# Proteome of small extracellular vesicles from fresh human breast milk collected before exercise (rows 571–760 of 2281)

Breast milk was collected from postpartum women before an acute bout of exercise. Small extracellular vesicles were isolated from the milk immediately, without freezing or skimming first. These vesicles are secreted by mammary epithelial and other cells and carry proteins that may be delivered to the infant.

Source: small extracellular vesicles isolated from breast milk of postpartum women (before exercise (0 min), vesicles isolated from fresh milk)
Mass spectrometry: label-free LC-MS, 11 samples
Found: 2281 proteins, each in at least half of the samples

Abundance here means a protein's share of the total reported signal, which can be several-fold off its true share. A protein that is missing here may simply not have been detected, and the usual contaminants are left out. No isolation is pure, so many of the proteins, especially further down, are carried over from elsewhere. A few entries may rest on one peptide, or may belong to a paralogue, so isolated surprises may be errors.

571. EEF1G [P26641] [58 ppm]
572. ST13 [P50502] [58 ppm, known location: cytoplasm]
573. RPL23A [P62750] [58 ppm, known location: cytoplasm and nucleus]
574. TSPAN9 [O75954] [58 ppm, known location: membrane]
575. DNM2 [P50570] [58 ppm, known location: cytoplasm and cytoskeleton]
576. FUCA1 [P04066] [58 ppm, known location: lysosome]
577. LSS [P48449] [58 ppm, known location: endoplasmic reticulum]
578. SLC1A5 [Q15758] [58 ppm, known location: cell membrane and melanosome]
579. RTN3 [O95197] [58 ppm, known location: endoplasmic reticulum and Golgi]
580. STAT3 [P40763] [58 ppm, known location: cytoplasm and nucleus]
581. NEK7 [Q8TDX7] [58 ppm, known location: nucleus and cytoplasm]
582. CTSS [P25774] [58 ppm, known location: lysosome and secreted]
583. MAPK13 [O15264] [57 ppm]
584. AIF1L [Q9BQI0] [57 ppm, seen in 10 of 11, known location: cytoplasm and cytoskeleton]
585. NDRG1 [Q92597] [57 ppm, known location: cytoplasm and cytosol]
586. ADH5 [P11766] [57 ppm, known location: cytoplasm]
587. CIDEA [O60543] [57 ppm, known location: lipid droplet and nucleus]
588. RPLP0 [P05388] [57 ppm, known location: nucleus and cytoplasm]
589. UBE2L3 [P68036] [57 ppm, known location: nucleus and cytoplasm]
590. TRIOBP [Q9H2D6] [57 ppm, known location: nucleus and cytoplasm]
591. MPST [P25325] [57 ppm, known location: cytoplasm and mitochondrion]
592. SARS1 [P49591] [57 ppm, known location: cytoplasm and nucleus]
593. RPL7A [P62424] [56 ppm, known location: cytoplasm]
594. NANS [Q9NR45] [56 ppm]
595. ACSL4 [O60488] [56 ppm, known location: mitochondrion and peroxisome]
596. LMAN1 [P49257] [56 ppm, known location: endoplasmic reticulum and Golgi]
597. RPS17 [P08708] [56 ppm, known location: cytoplasm and nucleus]
598. FGFBP1 [Q14512] [56 ppm, known location: secreted and extracellular space]
599. WASF2 [Q9Y6W5] [55 ppm, known location: cytoplasm and cytoskeleton]
600. P0DOX8 (Immunoglobulin lambda-1 light chain) [55 ppm, known location: secreted and cell membrane]
601. SERPINC1 [P01008] [55 ppm, seen in 10 of 11, known location: secreted and extracellular space]
602. PSME1 [Q06323] [54 ppm]
603. GBA1 [P04062] [54 ppm, seen in 10 of 11, known location: lysosome]
604. AHCY [P23526] [54 ppm, known location: cytoplasm and melanosome]
605. RRAS2 [P62070] [54 ppm, known location: cell membrane and Golgi]
606. CCT8 [P50990] [54 ppm, known location: cytoplasm and cytoskeleton]
607. RPL23 [P62829] [54 ppm, known location: cytoplasm]
608. AKR1C1 [Q04828] [53 ppm, known location: cytoplasm and cytosol]
609. TXNDC17 [Q9BRA2] [53 ppm, known location: cytoplasm]
610. COPB2 [P35606] [53 ppm, known location: cytoplasm and cytosol]
611. ARPC5L [Q9BPX5] [53 ppm, known location: cytoplasm and cytoskeleton]
612. ELMO3 [Q96BJ8] [53 ppm, known location: cytoplasm]
613. SLC16A1 [P53985] [53 ppm, known location: cell membrane and basolateral cell membrane]
614. RACK1 [P63244] [53 ppm, known location: cell membrane and cytoplasm]
615. DPP3 [Q9NY33] [52 ppm, known location: cytoplasm and cytosol]
616. RARS1 [P54136] [52 ppm, known location: cytoplasm and cytosol]
617. RPL7 [P18124] [52 ppm, known location: cytoplasm]
618. TOR1B [O14657] [52 ppm, known location: endoplasmic reticulum and nucleus]
619. TOM1L1 [O75674] [52 ppm, known location: Golgi and endosome membrane]
620. GDI1 [P31150] [52 ppm, known location: cytoplasm and Golgi]
621. LYPLA1 [O75608] [52 ppm, known location: cytoplasm and cell membrane]
622. COMT [P21964] [51 ppm, known location: cytoplasm and cell membrane]
623. ARCN1 [P48444] [51 ppm, known location: cytoplasm and Golgi]
624. PDIA6 [Q15084] [51 ppm, known location: endoplasmic reticulum and cell membrane]
625. ARPC3 [O15145] [51 ppm, known location: cytoplasm and cytoskeleton]
626. RAP2C [Q9Y3L5] [51 ppm, known location: cytoplasm and recycling endosome membrane]
627. ALPL [P05186] [51 ppm, known location: cell membrane and extracellular vesicle membrane]
628. YBX1 [P67809] [50 ppm, known location: cytoplasm and nucleus]
629. PIP4K2C [Q8TBX8] [50 ppm, known location: endoplasmic reticulum and cytoplasm]
630. NAPRT [Q6XQN6] [50 ppm, seen in 10 of 11, known location: cytoplasm and cytosol]
631. VAMP8 [Q9BV40] [50 ppm, known location: lysosome and early endosome membrane]
632. GLB1L [Q6UWU2] [50 ppm, seen in 10 of 11, known location: secreted]
633. RAB21 [Q9UL25] [49 ppm, known location: endoplasmic reticulum and Golgi]
634. GNB4 [Q9HAV0] [49 ppm]
635. ARF4 [P18085] [49 ppm, known location: Golgi and membrane]
636. RASSF2 [P50749] [49 ppm, known location: nucleus and cytoplasm]
637. PSMA1 [P25786] [48 ppm, known location: cytoplasm and nucleus]
638. RPS14 [P62263] [48 ppm, known location: cytoplasm and nucleus]
639. USP5 [P45974] [48 ppm, known location: cytoplasm and stress granule]
640. KPNB1 [Q14974] [48 ppm, known location: cytoplasm and nucleus]
641. PPP1CA [P62136] [48 ppm, known location: cytoplasm and nucleus]
642. S100A1 [P23297] [48 ppm, known location: cytoplasm and sarcoplasmic reticulum]
643. PDIA4 [P13667] [48 ppm, known location: endoplasmic reticulum and melanosome]
644. RPS10 [P46783] [47 ppm, known location: cytoplasm and nucleus]
645. PGLS [O95336] [47 ppm, known location: cytoplasm]
646. VPS29 [Q9UBQ0] [47 ppm, known location: cytoplasm and membrane]
647. RAN [P62826] [47 ppm, known location: nucleus and cytoplasm]
648. SRP72 [O76094] [47 ppm, known location: cytoplasm and endoplasmic reticulum]
649. RPS15 [P62841] [46 ppm, known location: cytoplasm]
650. SERPINB1 [P30740] [46 ppm, known location: secreted and cytoplasm]
651. SEC31A [O94979] [46 ppm, known location: cytoplasm and cytoplasmic vesicle]
652. ARRDC1 [Q8N5I2] [46 ppm, known location: cell membrane]
653. DRG1 [Q9Y295] [46 ppm, known location: nucleus and cytoplasm]
654. RPL17 [P18621] [46 ppm, known location: cytoplasm]
655. RTCA [O00442] [45 ppm, known location: nucleus and nucleoplasm]
656. UGGT1 [Q9NYU2] [45 ppm, known location: endoplasmic reticulum]
657. LGALS9 [O00182] [45 ppm, known location: cytoplasm and nucleus]
658. HPCAL1 [P37235] [45 ppm, known location: membrane]
659. OSTF1 [Q92882] [45 ppm, known location: cytoplasm]
660. TPD52 [P55327] [45 ppm]
661. SNX18 [Q96RF0] [45 ppm, known location: endomembrane system and endosome membrane]
662. CRYL1 [Q9Y2S2] [45 ppm, known location: cytoplasm]
663. VPS26A [O75436] [45 ppm, known location: cytoplasm and endosome membrane]
664. LMTK2 [Q8IWU2] [45 ppm, known location: membrane]
665. MYO5C [Q9NQX4] [45 ppm]
666. PAFAH1B1 [P43034] [44 ppm, known location: cytoplasm and cytoskeleton]
667. CRK [P46108] [44 ppm, known location: cytoplasm and cell membrane]
668. TNKS1BP1 [Q9C0C2] [44 ppm, known location: nucleus and cytoplasm]
669. RAB8B [Q92930] [44 ppm, known location: cell membrane and cytoplasmic vesicle]
670. NOSTRIN [Q8IVI9] [44 ppm, known location: cell membrane and cytoplasmic vesicle]
671. CMBL [Q96DG6] [44 ppm, known location: cytoplasm and cytosol]
672. IGSF8 [Q969P0] [44 ppm, known location: cell membrane]
673. MTAP [Q13126] [44 ppm, known location: cytoplasm and nucleus]
674. PCDHB4 [Q9Y5E5] [44 ppm, known location: cell membrane]
675. GSTO1 [P78417] [44 ppm, known location: cytoplasm and cytosol]
676. UBA5 [Q9GZZ9] [44 ppm, known location: cytoplasm and nucleus]
677. ESYT1 [Q9BSJ8] [44 ppm, known location: endoplasmic reticulum and cell membrane]
678. PRKAR1A [P10644] [43 ppm, known location: cell membrane]
679. NCSTN [Q92542] [43 ppm, known location: membrane and cytoplasmic vesicle membrane]
680. PCYT2 [Q99447] [43 ppm]
681. CAMK2D [Q13557] [43 ppm, known location: cell membrane and sarcolemma]
682. YARS1 [P54577] [43 ppm, known location: cytoplasm and nucleus]
683. CNN2 [Q99439] [43 ppm]
684. MYH14 [Q7Z406] [43 ppm]
685. BSPRY [Q5W0U4] [43 ppm, known location: cytoplasm and membrane]
686. PLXNB2 [O15031] [43 ppm, known location: cell membrane]
687. TKFC [Q3LXA3] [43 ppm]
688. USP14 [P54578] [43 ppm, known location: cytoplasm and cell membrane]
689. HSD17B12 [Q53GQ0] [42 ppm, known location: endoplasmic reticulum]
690. PGM3 [O95394] [42 ppm]
691. PTPRJ [Q12913] [42 ppm, known location: cell membrane and cell projection]
692. RHOG [P84095] [42 ppm, known location: cell membrane]
693. RPL31 [P62899] [42 ppm, known location: cytoplasm]
694. CTNNB1 [P35222] [42 ppm, known location: cytoplasm and nucleus]
695. PARD6B [Q9BYG5] [42 ppm, known location: cytoplasm and cell membrane]
696. RPS8 [P62241] [42 ppm, known location: cytoplasm and membrane]
697. STAU1 [O95793] [42 ppm, known location: cytoplasm and rough endoplasmic reticulum]
698. STIP1 [P31948] [42 ppm, known location: cytoplasm and nucleus]
699. TGFBR2 [P37173] [42 ppm, known location: cell membrane and membrane raft]
700. ARF5 [P84085] [42 ppm, known location: Golgi and cytoplasm]
701. COCH [O43405] [42 ppm, known location: secreted and extracellular space]
702. RPL14 [P50914] [42 ppm, known location: cytoplasm]
703. DCTN1 [Q14203] [42 ppm, known location: cytoplasm and cytoskeleton]
704. OS9 [Q13438] [41 ppm, known location: endoplasmic reticulum]
705. BHLHE40 [O14503] [41 ppm, seen in 9 of 11, known location: cytoplasm and nucleus]
706. HINT1 [P49773] [41 ppm, known location: cytoplasm and nucleus]
707. SMS [P52788] [41 ppm]
708. RPL12 [P30050] [41 ppm, known location: cytoplasm]
709. CCT2 [P78371] [41 ppm, known location: cytoplasm]
710. JUP [P14923] [41 ppm, known location: cell junction and adherens junction]
711. GNA15 [P30679] [41 ppm]
712. GCA [P28676] [41 ppm, seen in 10 of 11, known location: cytoplasm and cytoplasmic granule membrane]
713. SLC11A2 [P49281] [41 ppm, known location: early endosome membrane and apical cell membrane]
714. COASY [Q13057] [41 ppm, known location: cytoplasm and mitochondrion]
715. GNAI3 [P08754] [40 ppm, seen in 10 of 11, known location: cytoplasm and cell membrane]
716. SBDS [Q9Y3A5] [40 ppm, known location: cytoplasm and nucleus]
717. CHMP4C [Q96CF2] [40 ppm, known location: cytoplasm and cytosol]
718. GUSB [P08236] [40 ppm, known location: lysosome]
719. NCCRP1 [Q6ZVX7] [40 ppm, known location: cytoplasm]
720. PITPNB [P48739] [40 ppm, seen in 10 of 11, known location: Golgi and endoplasmic reticulum]
721. GRHPR [Q9UBQ7] [40 ppm, seen in 10 of 11]
722. DDAH2 [O95865] [40 ppm, known location: cytoplasm and mitochondrion]
723. GGCT [O75223] [40 ppm]
724. SNX1 [Q13596] [40 ppm, known location: endosome membrane and Golgi]
725. RPS20 [P60866] [39 ppm, known location: cytoplasm]
726. SYTL1 [Q8IYJ3] [39 ppm, known location: cell membrane]
727. GCHFR [P30047] [39 ppm, seen in 10 of 11, known location: nucleus and cytoplasm]
728. ALAD [P13716] [39 ppm, known location: cytoplasm and cytosol]
729. SERPINE2 [P07093] [38 ppm, seen in 9 of 11, known location: secreted and extracellular space]
730. RPS25 [P62851] [38 ppm, known location: cytoplasm]
731. EML2 [O95834] [38 ppm, known location: cytoplasm and cytoskeleton]
732. PDCD4 [Q53EL6] [38 ppm, known location: nucleus and cytoplasm]
733. P0DOX2 (Immunoglobulin alpha-2 heavy chain) [38 ppm, known location: secreted and cell membrane]
734. SNX9 [Q9Y5X1] [38 ppm, known location: cytoplasmic vesicle membrane and cell membrane]
735. PRDX4 [Q13162] [38 ppm, known location: cytoplasm and endoplasmic reticulum]
736. CARHSP1 [Q9Y2V2] [38 ppm, known location: cytoplasm and p-body]
737. ACTR1B [P42025] [38 ppm, known location: cytoplasm and cytoskeleton]
738. GLO1 [Q04760] [38 ppm]
739. RPL11 [P62913] [38 ppm, known location: nucleus and nucleolus]
740. MGAT1 [P26572] [38 ppm, known location: Golgi and cytoplasm]
741. PRKAG1 [P54619] [37 ppm]
742. PPP1CB [P62140] [37 ppm, known location: cytoplasm and nucleus]
743. FUT6 [P51993] [37 ppm, known location: Golgi and secreted]
744. CAPNS1 [P04632] [37 ppm, known location: cytoplasm and cell membrane]
745. TSN [Q15631] [37 ppm, known location: cytoplasm and nucleus]
746. ACTBL2 [Q562R1] [37 ppm, known location: cytoplasm and cytoskeleton]
747. CHMP4A [Q9BY43] [37 ppm, known location: cytoplasmic vesicle membrane and late endosome membrane]
748. LRRC47 [Q8N1G4] [37 ppm]
749. RAPGEF2 [Q9Y4G8] [37 ppm, known location: cytoplasm and perinuclear region]
750. CORO1C [Q9ULV4] [36 ppm, known location: cell membrane and cell projection]
751. STK25 [O00506] [36 ppm, known location: cytoplasm and Golgi]
752. APMAP [Q9HDC9] [36 ppm, known location: membrane]
753. RPL4 [P36578] [36 ppm, known location: cytoplasm]
754. GPD1L [Q8N335] [36 ppm, known location: cytoplasm]
755. ZC3HAV1 [Q7Z2W4] [36 ppm, known location: cytoplasm and nucleus]
756. CPZ [Q66K79] [36 ppm, seen in 10 of 11, known location: secreted and extracellular space]
757. TCP1 [P17987] [36 ppm, known location: cytoplasm and cytosol]
758. RPS24 [P62847] [36 ppm, known location: cytoplasm and nucleus]
759. RSPRY1 [Q96DX4] [35 ppm, known location: secreted]
760. VAPA [Q9P0L0] [35 ppm, known location: endoplasmic reticulum and cell membrane]